Zfp951 Zinc finger protein 951 in Mus musculus

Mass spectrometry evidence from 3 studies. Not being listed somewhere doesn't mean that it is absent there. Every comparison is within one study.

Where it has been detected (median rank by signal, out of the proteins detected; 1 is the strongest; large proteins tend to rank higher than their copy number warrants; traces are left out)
• osteoclasts: #2200 of 3500 (1 study)

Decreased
• 72 h of epiblast-like cell induction vs untreated — mouse embryonic stem cells (E14TG2a) differentiated towards epiblast-like cells — 2.2-fold (n=4)
• IL-4 and IL-33 vs untreated — cultured primary mouse mast cells — 1.7-fold (n=4)
• IgE, IL-4 and IL-33 vs untreated — cultured primary mouse mast cells — 2-fold (n=4)